Dmel\CG9444 – Uncharacterized protein, isoform A, Drosophila melanogaster

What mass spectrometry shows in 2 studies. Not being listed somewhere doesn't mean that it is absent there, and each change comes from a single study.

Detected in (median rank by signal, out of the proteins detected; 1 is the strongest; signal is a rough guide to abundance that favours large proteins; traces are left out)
• prepupa	#3700 of 6900 (1 study)

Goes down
• POLγ exonuclease-deficient mtDNA mutator vs tamas wild-type control, in fat body of third instar Drosophila melanogaster larvae: 4.6-fold (n=4)
• POLγ exonuclease-deficient mtDNA mutator vs tamas wild-type control, in whole third instar Drosophila melanogaster larvae: 5-fold (n=4)